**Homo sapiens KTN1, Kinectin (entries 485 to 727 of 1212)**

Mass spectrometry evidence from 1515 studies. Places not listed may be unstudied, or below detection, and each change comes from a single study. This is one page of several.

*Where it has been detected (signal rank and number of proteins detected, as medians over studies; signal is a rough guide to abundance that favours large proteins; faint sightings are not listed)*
- iPSC-derived cortical neurons	rank 960 of 5500 (2 studies, 200 to 1700)
- regulatory T cells	rank 730 of 3100 (1 study)
- inner foreskin	rank 320 of 580 (1 study)
- choroid plexus organoids	rank 1000 of 6300 (1 study)
- Caki-2 cells	rank 400 of 910 (1 study)
- Huh-7 Lunet cells	rank 690 of 2700 (1 study)
- BT40 cells	rank 900 of 4600 (1 study)
- subcutaneous adipose tissue	rank 740 of 3100 (4 studies, 570 to 1300)
- HFF-1 cells (Homo sapiens with Monkeypox virus)	rank 730 of 3000 (1 study)
- 2102Ep cells	rank 750 of 3200 (1 study)
- lymph node perfusate	rank 510 of 1500 (1 study)
- aortic smooth muscle cells	rank 970 of 5300 (1 study)
- THP-1 macrophages	rank 840 of 4000 (10 studies, middle half 640 to 870)
- BLM cells	rank 1200 of 7700 (1 study)
- cardiac microtissue	rank 780 of 3300 (1 study)
- keratinocytes	rank 860 of 4100 (6 studies, 49 to 1100)
- neurons	rank 1000 of 5800 (1 study)
- monocyte-derived mature dendritic cells (Homo sapiens with Human alphaherpesvirus 2)	rank 840 of 3900 (1 study)
- IMR-32 cells	rank 770 of 3200 (1 study)
- mature monocyte-derived dendritic cells (Homo sapiens with human herpesvirus 2)	rank 850 of 3800 (1 study)
- MCF10A cells	rank 800 of 3400 (11 studies, middle half 450 to 1300)
- SK-N-BE(2)-C cells	rank 950 of 4700 (1 study)
- A375R cells	rank 1000 of 5600 (1 study)
- sonicate fluid	rank 600 of 1900 (2 studies, 130 to 1100)
- CD3+ T cells	rank 770 of 3100 (1 study)
- AML blasts	rank 1100 of 5800 (2 studies, 840 to 1300)
- SNU-387 cells	rank 1100 of 6300 (2 studies, 830 to 1400)
- carotid atherosclerotic plaque	rank 770 of 3000 (2 studies, 110 to 1400)
- liver endothelial cells	rank 1300 of 8400 (1 study)
- thyroid gland	rank 900 of 4100 (2 studies, 370 to 1400)
- skin organoid epidermis	rank 1200 of 7100 (1 study)
- acute myeloid leukemia cells	rank 920 of 4300 (1 study)
- gingival epithelial cells	rank 470 of 1100 (1 study)
- articular chondrocytes	rank 1200 of 7200 (1 study)
- CHP-212 cells	rank 620 of 1900 (1 study)
- HMEC-1 cells	rank 820 of 3300 (1 study)
- esophagus	rank 740 of 2800 (6 studies, 170 to 1500)
- bile duct	rank 960 of 4600 (1 study)
- hepatocyte-like cells	rank 810 of 3300 (1 study)
- germinal vesicle oocytes	rank 1100 of 6000 (1 study)
- muscle-tendon tissue	rank 780 of 3000 (1 study)
- cardiac fibroblasts	rank 800 of 3200 (2 studies, 280 to 1300)
- neural stem cell spheroids	rank 730 of 2600 (1 study)
- Ramos cells	rank 960 of 4500 (5 studies, 640 to 1500)
- visceral adipose tissue	rank 680 of 2300 (3 studies, 490 to 790)
- mature monocyte-derived dendritic cells	rank 880 of 3800 (1 study)
- neural progenitor cells	rank 1200 of 6500 (4 studies, 820 to 1200)
- exocrine pancreas parenchyma	rank 710 of 2500 (1 study)
- UM-UC-3 cells	rank 930 of 4100 (2 studies, 540 to 1300)
- OV81.2 cells	rank 1200 of 7200 (1 study)
- MDA-MB-435 cells	rank 650 of 2000 (1 study)
- VM-Cub-1 cells	rank 710 of 2400 (1 study)
- conventional CD4+ T cells	rank 790 of 3000 (1 study)
- RD cells (Homo sapiens with Enterovirus A71)	rank 740 of 2600 (1 study)
- A549-ACE2 cells (Homo sapiens with Severe acute respiratory syndrome-related coronavirus)	rank 1100 of 5700 (1 study)
- monocyte-derived mature dendritic cells (Homo sapiens with Human alphaherpesvirus 1)	rank 910 of 3900 (1 study)
- myotubes	rank 730 of 2500 (3 studies, 390 to 1000)
- 2-cell embryo	rank 1100 of 6100 (1 study)
- amniotic fluid cells	rank 690 of 2200 (2 studies, 540 to 830)
- iPSC-derived neurons	rank 1200 of 6800 (6 studies, 570 to 1900)
- blood outgrowth endothelial cells	rank 1300 of 8300 (1 study)
- Caco-2 cells	rank 1100 of 5200 (5 studies, 190 to 1200)
- limbal epithelial stem cells	rank 940 of 4100 (1 study)
- mature monocyte-derived dendritic cells (Homo sapiens with human herpesvirus 1)	rank 900 of 3800 (1 study)
- medulloblastoma	rank 1300 of 7700 (2 studies, 1000 to 1500)
- NT2-D1 cells	rank 1000 of 4800 (1 study)
- LX-2 cells	rank 1300 of 7300 (2 studies, 1100 to 1500)
- epithelial cells	rank 790 of 2900 (1 study)
- kidney organoids	rank 920 of 3800 (2 studies, 670 to 1200)
- adipocytes	rank 910 of 3700 (2 studies, 400 to 1400)
- skin tumor	rank 1200 of 6500 (1 study)
- OCI-AML3 cells	rank 1100 of 5100 (2 studies, 440 to 1700)
- astrocytes	rank 950 of 4000 (3 studies, 44 to 1300)
- upper respiratory tract swabs (Homo sapiens with Severe acute respiratory syndrome coronavirus 2)	rank 520 of 1200 (1 study)
- colon goblet cells	rank 1200 of 6800 (1 study)
- double-positive cells	rank 1100 of 5800 (1 study)
- B-ALL cells	rank 650 of 1800 (1 study)
- THP-1 cells (Homo sapiens with Semliki Forest virus)	rank 1100 of 4900 (1 study)
- H441 cells	rank 1300 of 7600 (3 studies, 280 to 1400)
- monocyte-derived mature dendritic cells	rank 950 of 3900 (1 study)
- umbilical vein endothelial cells	rank 980 of 4100 (6 studies, 440 to 2100)
- frontal lobe	rank 830 of 3000 (1 study)
- chorionic villi	rank 600 of 1500 (1 study)
- OMM2.5 cells	rank 890 of 3400 (1 study)
- naive T cells	rank 1100 of 5400 (1 study)
- hippocampal graft (Homo sapiens with Mus musculus)	rank 1300 of 7600 (1 study)
- epithelium overlying fibroblastic foci	rank 770 of 2500 (1 study)
- iPSC-derived podocytes	rank 900 of 3400 (1 study)
- CD4+ T cells	rank 1100 of 5200 (4 studies, 1100 to 1900)
- glioma stem cells	rank 1300 of 7000 (3 studies, 550 to 2200)
- coronary artery	rank 460 of 880 (1 study)
- white matter	rank 940 of 3600 (3 studies, 430 to 1100)
- urinary bladder	rank 860 of 3100 (2 studies, 360 to 1400)
- iPSC-derived midbrain progenitor cells	rank 1300 of 6700 (1 study)
- monocyte-derived macrophages	rank 1000 of 4300 (9 studies, middle half 740 to 1800)
- cardiac endothelial cells	rank 1400 of 8400 (1 study)
- MKN cells	rank 740 of 2200 (1 study)
- diffuse intrinsic pontine glioma cells	rank 900 of 3300 (1 study)
- colorectal cancer organoids	rank 1200 of 6200 (3 studies, 85 to 1400)
- HepG2 cells	rank 1200 of 5800 (21 studies, middle half 600 to 1400)
- hippocampus	rank 1000 of 4100 (4 studies, 470 to 1800)
- ChiPS4 cells	rank 980 of 3900 (1 study)
- BE(2)-C cells	rank 1200 of 5400 (2 studies)
- memory T cells	rank 1200 of 5500 (1 study)
- THP-1 cells (Homo sapiens with Mycobacterium marinum)	rank 870 of 3100 (1 study)
- A431 cells	rank 1400 of 7900 (3 studies, 1300 to 1500)
- NCI-H292 cells	rank 710 of 2000 (1 study)
- frontal cortex	rank 960 of 3700 (5 studies, 660 to 3000)
- Burkitt lymphoma tumor	rank 1100 of 4900 (1 study)
- adipose-derived stem cells	rank 880 of 3100 (1 study)
- hepatic progenitor cells	rank 930 of 3400 (1 study)
- HCC1937 cells	rank 1000 of 4100 (1 study)
- ascending colon	rank 760 of 2300 (1 study)
- VL-17A cells	rank 1300 of 6100 (1 study)
- LN-229 cells	rank 710 of 2000 (2 studies, 480 to 950)
- trophectoderm-like cells	rank 1500 of 8600 (1 study)
- brainstem organoids	rank 880 of 3000 (1 study)
- patient-derived tumoroids	rank 1300 of 6600 (1 study)
- lung endothelial cells	rank 1500 of 8500 (1 study)
- LN-18 cells	rank 780 of 2300 (1 study)
- Huh7 cells (Homo sapiens with Dengue virus)	rank 700 of 1800 (1 study)
- NT2 cells	rank 1300 of 6100 (2 studies, 590 to 2000)
- differentiated SH-SY5Y cells	rank 600 of 1300 (1 study)
- QBI-293 cells	rank 1400 of 7000 (1 study)
- adrenal gland	rank 1300 of 6300 (3 studies, 820 to 1800)
- Huh7 cells (Homo sapiens with Poliovirus)	rank 700 of 1800 (1 study)
- anus	rank 840 of 2600 (1 study)
- trophoblast stem cells	rank 1200 of 5200 (2 studies, 120 to 2300)
- induced neurons	rank 1300 of 5900 (5 studies, 220 to 1400)
- IGROV1 cells	rank 1200 of 5200 (1 study)
- heart left ventricle	rank 930 of 3100 (5 studies, 180 to 1600)
- Huh7 cells (Homo sapiens with Zika virus)	rank 710 of 1800 (1 study)
- 143B cells	rank 1100 of 4500 (1 study)
- HCC38 cells	rank 520 of 960 (1 study)
- T cells	rank 1100 of 4200 (6 studies, 260 to 1700)
- gingival crevicular fluid (Homo sapiens with microbial community)	rank 840 of 2500 (1 study)
- LPS141 cells	rank 1400 of 6600 (1 study)
- HSC-6 cells	rank 960 of 3200 (1 study)
- brain endothelial cells	rank 1600 of 8500 (1 study)
- MO3.13 cells	rank 730 of 1800 (4 studies, 560 to 1100)
- KMS-34 cells	rank 1200 of 4700 (1 study)
- pancreatic ductal adenocarcinoma xenograft (Homo sapiens with Mus musculus)	rank 900 of 2800 (1 study)
- differentiated neurons	rank 970 of 3200 (1 study)
- cartilage chondrocytes	rank 950 of 3100 (1 study)
- platelets	rank 990 of 3300 (6 studies, 490 to 2300)
- skin fibroblasts	rank 1100 of 4100 (9 studies, middle half 460 to 1300)
- cholangiocytes	rank 1500 of 7500 (1 study)
- HGEK-16 gingival keratinocytes (Homo sapiens with Aggregatibacter actinomycetemcomitans)	rank 1000 of 3300 (1 study)
- BEAS-2B cells	rank 870 of 2500 (3 studies, 550 to 1800)
- Huh7 xenograft tumor (Homo sapiens with Mus musculus)	rank 1200 of 4400 (1 study)
- SW620 cells	rank 1400 of 6700 (4 studies, 340 to 1600)
- endometrial stromal cells	rank 620 of 1300 (1 study)
- cerebellar cortex	rank 670 of 1500 (1 study)
- medulloblastoma tumor	rank 1600 of 8300 (1 study)
- kidney endothelial cells	rank 1600 of 8500 (1 study)
- 22Rv1 cells	rank 1300 of 5100 (9 studies, middle half 360 to 2200)
- cerebral cortex	rank 1300 of 5500 (4 studies, 590 to 3200)
- olfactory neuroepithelial cells	rank 950 of 2900 (1 study)
- EGI-1 cells	rank 1300 of 5800 (1 study)
- ventricular zone	rank 910 of 2600 (1 study)
- brain organoids (Homo sapiens with Oropouche virus)	rank 1300 of 5200 (1 study)
- menstrual blood-derived mesenchymal stem cells	rank 640 of 1300 (1 study)
- HGEK-16 gingival keratinocytes	rank 1000 of 3100 (1 study)
- SU-DIPGXIII cells	rank 930 of 2600 (1 study)
- soleus muscle	rank 1200 of 4700 (2 studies, 480 to 2000)
- Purkinje cells	rank 1100 of 3400 (1 study)
- HEK293T cells (Homo sapiens with Human immunodeficiency virus 2)	rank 520 of 820 (1 study)
- MNT-1 cells	rank 1400 of 5800 (2 studies, 640 to 2100)
- esophageal epithelium	rank 920 of 2500 (1 study)
- CHLA-266 cells	rank 960 of 2700 (1 study)
- cerebellum	rank 1100 of 3700 (4 studies, 550 to 2100)
- NIH:OVCAR-3 cells	rank 1300 of 4900 (1 study)
- lung airway cells	rank 710 of 1500 (1 study)
- HAP1 cells	rank 1500 of 7000 (12 studies, middle half 500 to 1800)
- iPSC-derived macrophages	rank 1200 of 4500 (4 studies, 700 to 2000)
- MV4-11 cells	rank 1500 of 6700 (5 studies, 530 to 1900)
- proximal colon	rank 730 of 1600 (1 study)
- liver	rank 1300 of 4700 (21 studies, middle half 840 to 1400)
- distal colon	rank 740 of 1600 (1 study)
- iPSC-derived endothelial cells	rank 1500 of 6700 (1 study)
- telencephalic organoids	rank 1400 of 5900 (1 study)
- WPMY-1 cells	rank 1000 of 3100 (1 study)
- epidermis of skin equivalent	rank 1100 of 3700 (1 study)
- cytotrophoblast progenitor cells	rank 1000 of 2900 (1 study)
- oral squamous cell carcinoma tissue	rank 780 of 1700 (1 study)
- mobilized peripheral blood CD34+ cells	rank 1700 of 8300 (1 study)
- thymus	rank 1100 of 3100 (1 study)
- olfactory mucosa	rank 1100 of 3300 (1 study)
- endometrial organoids	rank 620 of 1100 (1 study)
- maternal-fetal contact region	rank 670 of 1200 (1 study)
- MOLM-13 cells	rank 1300 of 4800 (4 studies, 480 to 2200)
- HGEK-16 gingival keratinocytes (Homo sapiens with Aggregatibacter aphrophilus with Aggregatibacter actinomycetemcomitans)	rank 1100 of 3300 (1 study)
- intestine	rank 890 of 2200 (1 study)
- HGEK-16 gingival keratinocytes (Homo sapiens with Aggregatibacter aphrophilus)	rank 1100 of 3300 (1 study)
- alveolar type 2 epithelial cells	rank 990 of 2600 (1 study)
- medulla oblongata	rank 1000 of 2900 (1 study)
- low-density neutrophils	rank 1100 of 3200 (1 study)
- HepaRG cells	rank 920 of 2200 (3 studies, 500 to 1100)
- peripheral blood mononuclear cells	rank 1500 of 5900 (5 studies, 100 to 1600)
- tumor-associated macrophages	rank 1300 of 4700 (2 studies, 860 to 1800)
- HT-29 cells	rank 1700 of 7500 (5 studies, 77 to 2400)
- hepatocyte spheroids	rank 1100 of 3200 (3 studies, 1100 to 1400)
- pheochromocytoma cells	rank 1200 of 3600 (1 study)
- KURAMOCHI cells	rank 1400 of 5100 (1 study)
- microglia	rank 1700 of 7200 (1 study)
- gingival fibroblasts (Homo sapiens with Human alphaherpesvirus 1)	rank 1500 of 5200 (1 study)
- HEK293A cells	rank 1300 of 4400 (1 study)
- embryo	rank 700 of 1200 (1 study)
- occipital cortex	rank 1300 of 3800 (1 study)
- colorectal tumor	rank 1300 of 4000 (5 studies, 590 to 1600)
- ovary	rank 1200 of 3600 (2 studies, 1200 to 1300)
- uterine fluid	rank 1000 of 2400 (1 study)
- OCI cells	rank 1100 of 2900 (1 study)
- SW48 cells	rank 1200 of 3400 (1 study)
- 786-O cells	rank 840 of 1600 (1 study)
- placenta	rank 950 of 2100 (2 studies, 550 to 1400)
- H9 embryonic stem cells	rank 1400 of 4600 (1 study)
- heart	rank 1200 of 3500 (4 studies, 350 to 2900)
- AML cells	rank 1600 of 5800 (4 studies, 96 to 1900)
- MelJuSo cells	rank 1500 of 5000 (2 studies, 330 to 2700)
- left ventricle	rank 1500 of 5000 (5 studies, 480 to 1700)
- AGS cells	rank 1500 of 5300 (3 studies, 720 to 1600)
- neutrophils	rank 1100 of 2900 (3 studies, 120 to 2000)
- PANC-1 and stellate cell co-culture	rank 1000 of 2200 (1 study)
- Caki-1 cells	rank 1000 of 2200 (1 study)
- A2780 cells	rank 1700 of 6100 (4 studies, 530 to 4100)
- interventricular septum	rank 1600 of 5400 (1 study)
- colon organoids	rank 1200 of 3300 (3 studies, 210 to 1500)
- NUGC cells	rank 1000 of 2200 (1 study)
- thoracic aorta	rank 1800 of 6800 (1 study)
- BT12 cells	rank 1100 of 2400 (1 study)
- right ventricle myocardium	rank 1100 of 2600 (1 study)
- NCI-H660 cells	rank 2100 of 9500 (1 study)
- CD8+ CAR-T cells	rank 1800 of 6400 (1 study)
- bone marrow	rank 1400 of 3800 (2 studies, 420 to 2300)
- H1688 cells	rank 1000 of 2200 (1 study)
- NCM460 cells	rank 810 of 1300 (1 study)
- lung alveoli	rank 910 of 1700 (1 study)
- PEO1 cells	rank 1800 of 6300 (1 study)
- cortical neurons	rank 1000 of 2200 (1 study)
- skeletal muscle	rank 1100 of 2400 (10 studies, middle half 870 to 1700)
- iPSC-derived dopaminergic neurons	rank 2100 of 8800 (1 study)
- terminal ileum	rank 870 of 1500 (1 study)